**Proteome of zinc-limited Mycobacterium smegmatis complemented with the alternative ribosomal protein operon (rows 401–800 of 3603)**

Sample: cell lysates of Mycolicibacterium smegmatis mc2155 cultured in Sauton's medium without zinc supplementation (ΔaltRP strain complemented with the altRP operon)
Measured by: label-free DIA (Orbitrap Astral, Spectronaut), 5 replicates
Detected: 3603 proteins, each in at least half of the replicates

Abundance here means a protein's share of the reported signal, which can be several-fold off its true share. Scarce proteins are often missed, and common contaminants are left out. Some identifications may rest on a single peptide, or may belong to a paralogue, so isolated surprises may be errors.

MSMEG_4193 – Phosphoglycerate mutase family protein: 440 ppm
arsC – arsenate reductase (glutathione/glutaredoxin): 440 ppm
MSMEG_5796 – Glycine cleavage T-protein (Aminomethyl transferase): 440 ppm
aroB – 3-dehydroquinate synthase: 440 ppm
panC – Pantothenate synthetase: 440 ppm
MSMEG_5639 – Enoyl-CoA hydratase: 430 ppm
MSMEG_0877 – Dihydrodipicolinate synthase: 430 ppm
MSMEG_6129 – non-specific serine/threonine protein kinase: 430 ppm
pyrB – Aspartate carbamoyltransferase catalytic subunit: 430 ppm
rplV – Large ribosomal subunit protein uL22: 430 ppm
MSMEG_3645 – BFN domain-containing protein: 430 ppm
purB – Adenylosuccinate lyase: 430 ppm
MSMEG_2791 – Pyridoxamine 5'-phosphate oxidase family protein: 430 ppm
MSMEG_1937 – Molybdopterin biosynthesis protein MoeB: 430 ppm
khpA – RNA-binding protein KhpA: 430 ppm
nagB – Glucosamine-6-phosphate deaminase: 430 ppm
MSMEG_1821 – Acyl-CoA dehydrogenase: 420 ppm
MSMEG_0909 – Acyl-ACP thioesterase superfamily protein: 420 ppm
MSMEG_1662 – Taurine-pyruvate aminotransferase: 420 ppm
MSMEG_3447 – Two-component system response regulator: 420 ppm
carB – Carbamoyl phosphate synthase large chain: 420 ppm
MSMEG_2415 – Hemerythrin HHE cation binding region: 420 ppm
recB – RecBCD enzyme subunit RecB: 410 ppm
MSMEG_1749 – Monooxygenase: 410 ppm
MSMEG_6498 – PASTA domain-containing protein: 410 ppm
glmM – Phosphoglucosamine mutase: 410 ppm
MSMEG_4742 – Clavaldehyde dehydrogenase: 410 ppm
MSMEG_4327 – 3-oxoacyl-[acyl-carrier-protein] synthase 1: 410 ppm
iscS – Cysteine desulfurase IscS: 410 ppm
sigA – RNA polymerase sigma factor SigA: 410 ppm
serS – Serine--tRNA ligase: 410 ppm
MSMEG_4192 – DUF3090 domain-containing protein: 400 ppm
MSMEG_1751 – Norsolorinic acid reductase: 400 ppm
MSMEG_6280 – Nucleoid-associated protein MSMEG_6280: 400 ppm
lepA – Elongation factor 4: 400 ppm
MSMEG_2746 – Conserved hypothetical alanine and leucine rich protein: 400 ppm
manA – mannose-6-phosphate isomerase: 400 ppm
dop – Pup deamidase/depupylase: 400 ppm
MSMEG_0194 – Serine esterase, cutinase family protein: 400 ppm
MSMEG_2669 – Hydrolase: 400 ppm
MSMEG_4497 – PhoH-like protein: 390 ppm
hisC – Histidinol-phosphate aminotransferase: 390 ppm
MSMEG_1803 – RsbW protein: 390 ppm
MSMEG_5068 – Iron-sulfur cluster carrier protein: 390 ppm
MSMEG_3619 – Short chain dehydrogenase: 390 ppm
MSMEG_0768 – Rhodanese domain-containing protein: 390 ppm
MSMEG_1356 – DinB superfamily protein: 390 ppm
galU – UTP--glucose-1-phosphate uridylyltransferase: 390 ppm
MSMEG_5435 – Putative ligase MSMEG_5435/MSMEI_5285: 380 ppm
MSMEG_4553 – GAF domain, putative: 380 ppm
pgm – Phosphoglucomutase, alpha-D-glucose phosphate-specific: 380 ppm
cysM – Cysteine synthase B: 380 ppm
MSMEG_0261 – P40 protein: 380 ppm
secA2 – Protein translocase subunit SecA 2: 380 ppm
proS – Proline--tRNA ligase: 380 ppm
MSMEG_1634 – Probable forkhead-associated protein: 370 ppm
gyrB – DNA gyrase subunit B: 370 ppm
rimP – Ribosome maturation factor RimP: 370 ppm
MSMEG_3581 – FabG protein: 370 ppm
MSMEG_2450 – Adenosylmethionine--8-amino-7-oxononanoate transaminase: 370 ppm
MSMEG_2117 – Beta-glucoside-specific EII permease: 370 ppm
fadE5 – Broad-specificity linear acyl-CoA dehydrogenase FadE5: 370 ppm
MSMEG_3214 – Restriction endonuclease: 370 ppm
MSMEG_0930 – Serine 3-dehydrogenase: 370 ppm
MSMEG_3465 – Acyl-CoA synthase: 370 ppm
MSMEG_0369 – DUF4194 domain-containing protein: 370 ppm
MSMEG_1926 – Phosphoglycerate mutase family protein: 360 ppm
rmlD – dTDP-4-dehydrorhamnose reductase: 360 ppm
ruvB – Holliday junction branch migration complex subunit RuvB: 360 ppm
MSMEG_2788 – ATP/GTP-binding integral membrane protein: 360 ppm
rho – Transcription termination factor Rho: 360 ppm
MSMEG_4463 – CalR5 protein: 360 ppm
MSMEG_3544 – Luciferase-like domain-containing protein: 360 ppm
MSMEG_1236 – Mpr protein: 360 ppm
MSMEG_1331 – Enoyl-CoA hydratase: 360 ppm
MSMEG_5211 – Aminotransferase class-III: 350 ppm
MSMEG_0897 – Four-carbon acid sugar kinase family protein: 350 ppm
recD – RecBCD enzyme subunit RecD: 350 ppm
pup – Prokaryotic ubiquitin-like protein Pup: 350 ppm
sodC – Superoxide dismutase: 350 ppm
cinA – CinA-like protein: 350 ppm
acsA – Acetyl-coenzyme A synthetase: 350 ppm
nadK – NAD kinase: 350 ppm
thyX – Flavin-dependent thymidylate synthase: 350 ppm
MSMEG_4915 – glycogen phosphorylase: 350 ppm
MSMEG_4948 – L-threonylcarbamoyladenylate synthase: 350 ppm
ffh – Signal recognition particle protein: 340 ppm
MSMEG_4329 – Propionyl-CoA carboxylase beta chain: 340 ppm
lysA – Diaminopimelate decarboxylase: 340 ppm
MSMEG_5121 – Aminotransferase: 340 ppm
MSMEG_5717 – Pyridoxamine 5'-phosphate oxidase family protein: 340 ppm
soj – SpoOJ regulator protein: 340 ppm
gyrA – DNA gyrase subunit A: 340 ppm
pafA – Pup--protein ligase: 330 ppm
nadE – Glutamine-dependent NAD(+) synthetase: 330 ppm
MSMEG_0640 – Oligopeptide transport ATP-binding protein OppD: 330 ppm
MSMEG_4934 – Corrinoid adenosyltransferase: 330 ppm
MSMEG_2658 – Beta-lactamase: 330 ppm
MSMEG_4399 – Mucin: 330 ppm
MSMEG_4474 – Acyl-CoA oxidase: 330 ppm
MSMEG_4917 – Tetratricopeptide repeat domain protein: 330 ppm
MSMEG_2897 – CASTOR ACT domain-containing protein: 320 ppm
thiD – Phosphomethylpyrimidine kinase: 320 ppm
MSMEG_1016 – Secreted protein: 320 ppm
MSMEG_4976 – Isochorismatase hydrolase: 320 ppm
ftsZ – Cell division protein FtsZ: 320 ppm
MSMEG_5055 – NAD-dependent malic enzyme: 320 ppm
MSMEG_5634 – Toxin: 320 ppm
MSMEG_3595 – MarR family transcriptional regulator: 320 ppm
glmS – Glutamine--fructose-6-phosphate aminotransferase [isomerizing]: 320 ppm
whiA – Probable cell division protein WhiA: 320 ppm
MSMEG_5720 – 3-hydroxyacyl-CoA dehydrogenase: 320 ppm
MSMEG_4214 – Glutamine amidotransferase: 320 ppm
MSMEG_5612 – Amino-acid acetyltransferase: 320 ppm
MSMEG_0779 – 3-oxoacyl-[acyl-carrier-protein] reductase MabA: 310 ppm
MSMEG_4221 – Purine nucleoside phosphorylase: 310 ppm
MSMEG_4362 – Universal stress protein family protein: 310 ppm
metZ – O-succinylhomoserine sulfhydrylase: 310 ppm
argB – Acetylglutamate kinase: 310 ppm
rnc – Ribonuclease 3: 310 ppm
MSMEG_3125 – Cysteine desulfurase: 310 ppm
MSMEG_4401 – Phosphonoacetaldehyde hydrolase: 310 ppm
MSMEG_1028 – Geranylgeranyl reductase: 310 ppm
MSMEG_3422 – D-isomer specific 2-hydroxyacid dehydrogenase, NAD-binding: 300 ppm
pyrG – CTP synthase: 300 ppm
apt – Adenine phosphoribosyltransferase: 300 ppm
MSMEG_6754 – MaoC like domain protein: 300 ppm
MSMEG_5706 – DNA 3'-5' helicase: 300 ppm
MSMEG_3140 – ABC transporter ATP-binding protein, possibly in EF-3 subfamily protein: 300 ppm
sun – Ribosomal RNA small subunit methyltransferase B: 300 ppm
MSMEG_1038 – GTP cyclohydrolase II: 300 ppm
MSMEG_5225 – Lipid droplet-associated protein: 300 ppm
MSMEG_2766 – DUF3710 domain-containing protein: 300 ppm
MSMEG_4220 – Pyridoxal phosphate homeostasis protein: 300 ppm
MSMEG_1515 – histidine kinase: 300 ppm
MSMEG_6352 – DUF4334 domain-containing protein: 300 ppm
MSMEG_1635 – Nitroreductase family protein: 290 ppm
MSMEG_5404 – Propionate--CoA ligase: 290 ppm
ilvD – Dihydroxy-acid dehydratase: 290 ppm
MSMEG_6916 – Short chain dehydrogenase: 290 ppm
MSMEG_6092 – Lsr2 protein: 290 ppm
MSMEG_4307 – GTP cyclohydrolase 1 type 2 homolog: 290 ppm
MSMEG_1675 – Pyrimidine-nucleoside phosphorylase: 290 ppm
recC – RecBCD enzyme subunit RecC: 290 ppm
ispG – 4-hydroxy-3-methylbut-2-en-1-yl diphosphate synthase (flavodoxin): 290 ppm
MSMEG_4527 – assimilatory sulfite reductase (ferredoxin): 290 ppm
MSMEG_5702 – Molybdenum cofactor synthesis domain protein: 290 ppm
MSMEG_2691 – Acetyltransferase, gnat family protein: 290 ppm
treS – Trehalose synthase/amylase TreS: 290 ppm
metH – Methionine synthase: 290 ppm
MSMEG_4957 – Homoserine dehydrogenase: 290 ppm
proA – Gamma-glutamyl phosphate reductase: 290 ppm
MSMEG_5070 – Trypsin: 290 ppm
ureB – Urease subunit beta: 290 ppm
rluB – Pseudouridine synthase: 280 ppm
MSMEG_0834 – Tuberculin related peptide: 280 ppm
tatA – Sec-independent protein translocase protein TatA: 280 ppm
ssb – Single-stranded DNA-binding protein: 280 ppm
MSMEG_3024 – NovD: 280 ppm
grpE – Protein GrpE: 280 ppm
dhaK – Dihydroxyacetone kinase, DhaK subunit: 280 ppm
car – Carboxylic acid reductase: 280 ppm
dapE – Succinyl-diaminopimelate desuccinylase: 270 ppm
MSMEG_5114 – Acyl-CoA synthase: 270 ppm
fabG – 3-oxoacyl-(Acyl-carrier-protein) reductase: 270 ppm
MSMEG_1822 – biotin--[biotin carboxyl-carrier protein] ligase: 270 ppm
MSMEG_1804 – RNA polymerase sigma-F factor: 270 ppm
MSMEG_6098 – Chalcone/stilbene synthase family protein: 270 ppm
mutA – Methylmalonyl-CoA mutase small subunit: 270 ppm
ileS – Isoleucine--tRNA ligase: 270 ppm
guaA – GMP synthase [glutamine-hydrolyzing]: 270 ppm
fmt – Methionyl-tRNA formyltransferase: 270 ppm
MSMEG_5184 – Alpha-methylacyl-CoA racemase, putative: 270 ppm
MSMEG_5150 – Putative pterin-4-alpha-carbinolamine dehydratase: 270 ppm
MSMEG_1133 – Bifunctional short chain isoprenyl diphosphate synthase: 270 ppm
asnB – asparagine synthase (glutamine-hydrolyzing): 270 ppm
rimM – Ribosome maturation factor RimM: 260 ppm
MSMEG_4270 – Adenosine kinase: 260 ppm
hisH – Imidazole glycerol phosphate synthase subunit HisH: 260 ppm
rnj – Ribonuclease J: 260 ppm
egtE – Probable hercynylcysteine sulfoxide lyase: 260 ppm
MSMEG_0639 – Oligopeptide transport ATP-binding protein AppF: 260 ppm
MSMEG_3505 – amidase: 260 ppm
MSMEG_0550 – Sulfonate binding protein: 260 ppm
truB – tRNA pseudouridine synthase B: 260 ppm
MSMEG_4723 – Helicase HerA-like C-terminal domain-containing protein: 260 ppm
MSMEG_6073 – Uncharacterized tRNA/rRNA methyltransferase MSMEG_6073/MSMEI_5913: 260 ppm
thiG – Thiazole synthase: 260 ppm
MSMEG_2789 – Acetyltransferase, GNAT family protein: 250 ppm
MSMEG_4328 – 3-oxoacyl-[acyl-carrier-protein] synthase 2: 250 ppm
MSMEG_2727 – Glutamate binding protein: 250 ppm
MSMEG_6416 – Phosphoglycerate mutase family protein: 250 ppm
MSMEG_4251 – Cyclase/dehydrase: 250 ppm
rv1174c – Rv1174c: 250 ppm
MSMEG_5004 – DNA repair exonuclease: 250 ppm
MSMEG_1952 – DNA 3'-5' helicase: 250 ppm
ddl – D-alanine--D-alanine ligase: 250 ppm
pyrF – Orotidine 5'-phosphate decarboxylase: 250 ppm
glfT2 – Galactofuranosyltransferase GlfT2: 250 ppm
MSMEG_5248 – Acyl-[ACP] desaturase: 250 ppm
MSMEG_4188 – Short chain dehydrogenase: 250 ppm
coaBC – Coenzyme A biosynthesis bifunctional protein CoaBC: 250 ppm
MSMEG_1157 – 3-oxoacyl-[acyl-carrier-protein] reductase MabA: 250 ppm
rpmJ – Large ribosomal subunit protein bL36: 250 ppm
MSMEG_3137 – Oxidoreductase: 250 ppm
MSMEG_5122 – Ferredoxin: 250 ppm
MSMEG_5277 – Probable enoyl-CoA hydratase: 250 ppm
MSMEG_4032 – Zinc-binding alcohol dehydrogenase: 250 ppm
obg – GTPase Obg: 250 ppm
opcA – OpcA protein: 250 ppm
MSMEG_3148 – DUF58 domain-containing protein: 250 ppm
MSMEG_0695 – Isoniazid inductible protein IniA: 240 ppm
MSMEG_1652 – O-acetylhomoserine sulfhydrylase: 240 ppm
lerK – L-erythrulose 1-kinase: 240 ppm
pta – Phosphate acetyltransferase: 240 ppm
glgC – Glucose-1-phosphate adenylyltransferase: 240 ppm
uppS – Decaprenyl diphosphate synthase: 240 ppm
leuC – 3-isopropylmalate dehydratase large subunit: 240 ppm
alc – Probable allantoicase: 240 ppm
dnaX – DNA polymerase III subunit gamma/tau: 240 ppm
MSMEG_5839 – Protease 2: 240 ppm
MSMEG_5770 – Uncharacterized protein: 240 ppm
ligB – DNA ligase B: 240 ppm
MSMEG_0187 – Acetyltransferase: 240 ppm
MSMEG_1578 – Peptidase M22, glycoprotease: 240 ppm
MSMEG_4321 – DUF3052 domain-containing protein: 240 ppm
hisD – Histidinol dehydrogenase: 240 ppm
folK – 2-amino-4-hydroxy-6-hydroxymethyldihydropteridine diphosphokinase: 240 ppm
MSMEG_6219 – ATPase family protein associated with various cellular activities (AAA): 240 ppm
MSMEG_3263 – Xylulose kinase: 240 ppm
asd – Aspartate-semialdehyde dehydrogenase: 240 ppm
eccA1 – ESX-1 secretion system protein EccA1: 230 ppm
MSMEG_5792 – Peroxynitrite isomerase 2: 230 ppm
MSMEG_5642 – Acetyl-coenzyme a carboxylase carboxyl transferase: 230 ppm
MSMEG_0370 – Nuclease: 230 ppm
cobK – Precorrin-6x reductase: 230 ppm
MSMEG_2146 – Gp15 protein: 230 ppm
hisB – Imidazoleglycerol-phosphate dehydratase: 230 ppm
MSMEG_1544 – PduO protein: 230 ppm
MSMEG_4301 – Acyl-CoA synthase: 230 ppm
MSMEG_2744 – Thymidylate synthase: 230 ppm
MSMEG_0238 – O-acetylhomoserine/O-acetylserine sulfhydrylase: 230 ppm
MSMEG_4705 – Diacylglycerol O-acyltransferase: 230 ppm
MSMEG_6511 – Acyl-CoA dehydrogenase domain protein: 230 ppm
ilvH – Acetolactate synthase small subunit: 230 ppm
MSMEG_4681 – DUF1542 domain-containing protein: 230 ppm
MSMEG_1048 – Probable enoyl-CoA hydratase: 230 ppm
rpmE – 50S ribosomal protein L31: 230 ppm
MSMEG_6212 – Hemerythrin HHE cation binding domain subfamily protein, putative: 230 ppm
MSMEG_6330 – Prephenate dehydrogenase: 230 ppm
MSMEG_4647 – Carbohydrate kinase, PfkB, putative: 230 ppm
tyrS – Tyrosine--tRNA ligase: 230 ppm
MSMEG_5611 – Spore protein: 230 ppm
gatB – Aspartyl/glutamyl-tRNA(Asn/Gln) amidotransferase subunit B: 230 ppm
MSMEG_6337 – Phosphotransferase enzyme family protein: 220 ppm
otsA – Trehalose-6-phosphate synthase: 220 ppm
MSMEG_5871 – HIT family protein: 220 ppm
apeB – Probable M18 family aminopeptidase 2: 220 ppm
MSMEG_0386 – NAD dependent epimerase/dehydratase family protein: 220 ppm
MSMEG_0536 – Intracellular protease, PfpI family protein: 220 ppm
murE – UDP-N-acetylmuramoyl-L-alanyl-D-glutamate--2,6-diaminopimelate ligase: 220 ppm
MSMEG_5442 – Glutamate dehydrogenase: 220 ppm
MSMEG_0117 – Hydrolase: 220 ppm
MSMEG_1917 – Biotinylated protein TB7.3 homolog: 220 ppm
MSMEG_6291 – D-amino-acid dehydrogenase: 220 ppm
MSMEG_5617 – Immunogenic protein MPT63: 220 ppm
MSMEG_0102 – Acyl-CoA dehydrogenase: 220 ppm
rmlB – dTDP-glucose 4,6-dehydratase: 220 ppm
MSMEG_0899 – Prolyl oligopeptidase family protein: 220 ppm
MSMEG_1873 – dTMP kinase: 220 ppm
mbtH – Conserved domain protein: 220 ppm
dnaJ – Chaperone protein DnaJ: 220 ppm
MSMEG_3881 – Proline dipeptidase: 220 ppm
MSMEG_1528 – Cutinase: 220 ppm
MSMEG_3434 – Peptidyl-prolyl cis-trans isomerase: 220 ppm
MSMEG_5198 – Carnitinyl-CoA dehydratase: 220 ppm
mce – Methylmalonyl-CoA epimerase: 220 ppm
MSMEG_4240 – Polyprenyl synthetase: 220 ppm
acyP – Acylphosphatase: 220 ppm
pyrH – Uridylate kinase: 220 ppm
MSMEG_3733 – Glutathione peroxidase: 220 ppm
xth – Exodeoxyribonuclease III: 220 ppm
pdxH – Pyridoxine/pyridoxamine 5'-phosphate oxidase: 210 ppm
MSMEG_2201 – ZbpA protein: 210 ppm
coaD – Phosphopantetheine adenylyltransferase: 210 ppm
MSMEG_5725 – PLP-dependent aminotransferases: 210 ppm
MSMEG_5258 – Steroid delta-isomerase: 210 ppm
glgB – 1,4-alpha-glucan branching enzyme GlgB: 210 ppm
aroA – 3-phosphoshikimate 1-carboxyvinyltransferase: 210 ppm
MSMEG_1078 – Hydrolase: 210 ppm
MSMEG_6193 – Anion-transporting ATPase: 210 ppm
rplU – Large ribosomal subunit protein bL21: 210 ppm
MSMEG_6596 – 5,10-methylenetetrahydrofolate reductase: 210 ppm
MSMEG_2198 – ThiF family protein: 210 ppm
MSMEG_3159 – methylmalonyl-CoA mutase: 210 ppm
cysNC – Multifunctional fusion protein: 210 ppm
MSMEG_2382 – 5-carboxymethyl-2-hydroxymuconate delta-isomerase: 210 ppm
typA – Large ribosomal subunit assembly factor BipA: 210 ppm
MSMEG_1416 – Pyridine nucleotide-disulphide oxidoreductase: 210 ppm
MSMEG_5943 – Peroxisomal multifunctional enzyme type 2: 210 ppm
MSMEG_1892 – Transferase: 210 ppm
coaA – Pantothenate kinase: 210 ppm
purQ – Phosphoribosylformylglycinamidine synthase subunit PurQ: 210 ppm
MSMEG_0530 – Short chain dehydrogenase: 210 ppm
ureC – Urease subunit alpha: 210 ppm
valS – Valine--tRNA ligase: 210 ppm
wrbA – NAD(P)H:quinone oxidoreductase, type IV: 200 ppm
aroC – Chorismate synthase: 200 ppm
MSMEG_3795 – Recombinase RecA: 200 ppm
folP – Dihydropteroate synthase: 200 ppm
leuB – 3-isopropylmalate dehydrogenase: 200 ppm
MSMEG_2762 – Inositol-1-monophosphatase: 200 ppm
hemE – Uroporphyrinogen decarboxylase: 200 ppm
MSMEG_5412 – Immunogenic protein MPT63: 200 ppm
MSMEG_4632 – Saccharopine dehydrogenase: 200 ppm
MSMEG_4287 – Integral membrane protein: 200 ppm
dps – DNA protection during starvation protein: 200 ppm
pdtaS – Sensor histidine kinase PdtaS: 200 ppm
MSMEG_0108 – Acyl-CoA dehydrogenase: 200 ppm
carA – Carbamoyl phosphate synthase small chain: 200 ppm
MSMEG_3127 – Conserved protein, DUF59: 200 ppm
fbiD – Phosphoenolpyruvate guanylyltransferase: 190 ppm
MSMEG_5707 – Cupin domain protein: 190 ppm
MSMEG_5246 – NAD(P)H nitroreductase acg: 190 ppm
rpsR2 – Small ribosomal subunit protein bS18B: 190 ppm
MSMEG_1193 – TROVE domain protein: 190 ppm
MSMEG_4199 – Phospholipid-binding protein, PBP family: 190 ppm
MSMEG_6142 – UDP-glucose 4-epimerase: 190 ppm
MSMEG_1823 – TIGR03089 family protein: 190 ppm
MSMEG_5191 – Siderophore binding protein: 190 ppm
era – GTPase Era: 190 ppm
MSMEG_2081 – Acyl-CoA dehydrogenase: 190 ppm
MSMEG_2900 – 2-hydroxy-6-oxo-6-phenylhexa-2,4-dienoate hydrolase: 190 ppm
MSMEG_1954 – ABC1 family protein: 190 ppm
MSMEG_3594 – Anthranilate dioxygenase reductase: 190 ppm
MSMEG_2611 – Pyridine nucleotide-disulphide oxidoreductase family protein: 190 ppm
glgX – Glycogen debranching enzyme GlgX: 190 ppm
MSMEG_6191 – Translation initiation inhibitor: 190 ppm
ribBA – Riboflavin biosynthesis protein RibBA: 190 ppm
MSMEG_0422 – Transferase: 190 ppm
MSMEG_4646 – Pyruvate synthase: 190 ppm
MSMEG_3680 – PASTA domain-containing protein: 190 ppm
mazG – Nucleoside triphosphate pyrophosphohydrolase: 190 ppm
MSMEG_0948 – UPF0336 protein MSMEG_0948: 190 ppm
lhr – Lhr helicase/ probable uracil glycosylase: 190 ppm
MSMEG_4254 – Acyl-CoA synthetase: 190 ppm
MSMEG_5006 – Phosphohistidine phosphatase: 190 ppm
MSMEG_2410 – Serine-threonine protein kinase: 190 ppm
MSMEG_5276 – 3-hydroxyisobutyryl-CoA hydrolase: 190 ppm
mshD – Mycothiol acetyltransferase: 190 ppm
aroE – Shikimate-5-dehydrogenase: 190 ppm
MSMEG_0552 – OsmC-like protein: 180 ppm
trpE – Anthranilate synthase component 1: 180 ppm
rne – Ribonuclease E: 180 ppm
MSMEG_3576 – Alpha-amylase 3: 180 ppm
MSMEG_4183 – Phosphoglycolate phosphatase, chromosomal: 180 ppm
efp – Elongation factor P: 180 ppm
MSMEG_4396 – Isochorismatase hydrolase: 180 ppm
MSMEG_3753 – Hydrolase: 180 ppm
MSMEG_4537 – Major membrane protein I: 180 ppm
cobO – Cob(I)alamin adenosyltransferase: 180 ppm
hemC – Porphobilinogen deaminase: 180 ppm
MSMEG_0373 – 3-ketoacyl-CoA thiolase: 180 ppm
MSMEG_2769 – Trk system potassium uptake protein TrkA: 180 ppm
MSMEG_5726 – DUF6986 domain-containing protein: 180 ppm
MSMEG_1047 – Nudix hydrolase: 180 ppm
mltG – Endolytic murein transglycosylase: 180 ppm
MSMEG_2349 – Glycosyl hydrolase, family protein 57: 180 ppm
MSMEG_5291 – Acyl-CoA synthase: 180 ppm
MSMEG_6740 – 1-aminocyclopropane-1-carboxylate deaminase: 180 ppm
ftsY – Signal recognition particle receptor FtsY: 180 ppm
MSMEG_3532 – Serine/threonine dehydratase family protein: 180 ppm
MSMEG_2083 – Histidinol-phosphatase: 180 ppm
MSMEG_0114 – Extracellular solute-binding protein, family protein 3: 180 ppm
MSMEG_5511 – von Willebrand factor, type A: 180 ppm
MSMEG_4476 – Uncharacterized protein: 180 ppm
MSMEG_6050 – Solute-binding lipoprotein: 180 ppm
MSMEG_5817 – Bacterial SCP orthologue domain-containing protein: 180 ppm
infC – Translation initiation factor IF-3: 180 ppm
MSMEG_5677 – Mycothiol-dependent maleylpyruvate isomerase metal-binding domain-containing protein: 180 ppm
dehII – Haloacid dehalogenase, type II: 180 ppm
map – Methionine aminopeptidase: 180 ppm
MSMEG_0505 – Probable sugar ABC transporter, substrate-binding protein, putative: 180 ppm
MSMEG_6008 – Acetyl-CoA acetyltransferase: 170 ppm
MSMEG_5470 – Molybdopterin molybdenumtransferase: 170 ppm
carD – RNA polymerase-binding transcription factor CarD: 170 ppm
MSMEG_3574 – TPR domain protein: 170 ppm
pckG – Phosphoenolpyruvate carboxykinase [GTP]: 170 ppm
MSMEG_2359 – Methionine synthase, vitamin-B12 independent: 170 ppm
MSMEG_5285 – Phospholipase, patatin family protein: 170 ppm
MSMEG_3004 – Deazaflavin-dependent nitroreductase family protein: 170 ppm
ureA – Urease subunit gamma: 170 ppm
ackA – Acetate kinase: 170 ppm
nusB – Transcription antitermination protein NusB: 170 ppm
dcd – dCTP deaminase, dUMP-forming: 170 ppm
orn – Oligoribonuclease: 170 ppm
poxB – Pyruvate dehydrogenase [ubiquinone]: 170 ppm
MSMEG_2630 – DHH family protein: 170 ppm
glnE – Bifunctional glutamine synthetase adenylyltransferase/adenylyl-removing enzyme: 170 ppm
MSMEG_3880 – Nitrilase/cyanide hydratase and apolipoprotein N-acyltransferase: 170 ppm